# 5572967 – Uncharacterized protein in Aedes aegypti

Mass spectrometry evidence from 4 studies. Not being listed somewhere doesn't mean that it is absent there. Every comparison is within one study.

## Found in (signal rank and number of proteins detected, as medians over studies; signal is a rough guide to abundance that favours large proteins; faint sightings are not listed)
Aag-2 cells (Aedes aegypti with Chikungunya virus)  no. 140 of 1300 (1 study)
Aag-2 cells  no. 170 of 1400 (1 study)
embryo (Aedes aegypti with Wolbachia pipientis)  no. 190 of 1000 (1 study)
midgut  no. 370 of 2900 (1 study)
testis (Aedes aegypti with Wolbachia pipientis)  no. 340 of 2400 (1 study)

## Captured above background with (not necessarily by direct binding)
V5-ZIKV anchored capsid AC pull-down vs V5-eGFP pull-down, in anti-V5 pull-downs from Aedes aegypti AF5 cells stably expressing a V5-tagged protein: quantified only in capsid AC (n=3)